# TBRG4 Transforming growth factor beta regulator 4 in Chlorocebus sabaeus [A0A0D9RT64]

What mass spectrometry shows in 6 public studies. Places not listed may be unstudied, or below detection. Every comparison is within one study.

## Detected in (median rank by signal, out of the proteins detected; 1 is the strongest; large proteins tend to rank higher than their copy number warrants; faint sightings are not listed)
• COS-7 cells [no. 1600 of 7900 (1 study)]
• Vero E6 cells (Chlorocebus sabaeus with Severe acute respiratory syndrome coronavirus 2) [no. 1300 of 4300 (4 studies, 620 to 3300)]
• Vero E6 cells [no. 1800 of 5100 (2 studies, 320 to 3300)]

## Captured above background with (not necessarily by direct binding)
• GFP-Rac1 Q61L pull-down vs GFP alone — anti-GFP pull-downs from transfected COS7 cells — quantified only in Rac1 Q61L (n=3)
• GFP-Rac1 P29S/Q61L pull-down vs GFP alone — anti-GFP pull-downs from transfected COS7 cells — quantified only in Rac1 P29S/Q61L (n=3)